## Rhizobium favelukesii pyk – Pyruvate kinase

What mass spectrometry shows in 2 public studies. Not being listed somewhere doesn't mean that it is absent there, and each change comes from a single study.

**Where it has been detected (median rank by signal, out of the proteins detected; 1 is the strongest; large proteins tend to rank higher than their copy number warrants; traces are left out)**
• cultured cells  rank 190 of 3300 (1 study)

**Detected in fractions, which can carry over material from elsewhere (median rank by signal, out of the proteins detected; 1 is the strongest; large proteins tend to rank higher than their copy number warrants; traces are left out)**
• cultured cells, cytosol  rank 80 of 1800 (1 study)
• cultured cells, membranes  rank 130 of 2800 (1 study)
• cultured cells, culture medium  rank 300 of 1000 (1 study)